Title: Chlorocebus sabaeus YAP1, Yes associated protein 1 [A0A0D9S1T1]

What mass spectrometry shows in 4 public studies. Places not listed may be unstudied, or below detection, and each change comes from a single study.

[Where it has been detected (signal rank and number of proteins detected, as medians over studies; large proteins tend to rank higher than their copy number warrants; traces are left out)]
Vero E6 cells [no. 2300 of 5100 (2 studies, 2300 to 2400)]
Vero E6 cells (Chlorocebus sabaeus with Severe acute respiratory syndrome coronavirus 2) [no. 2300 of 4400 (3 studies, 2100 to 2400)]
COS-7 cells [no. 4400 of 7900 (1 study)]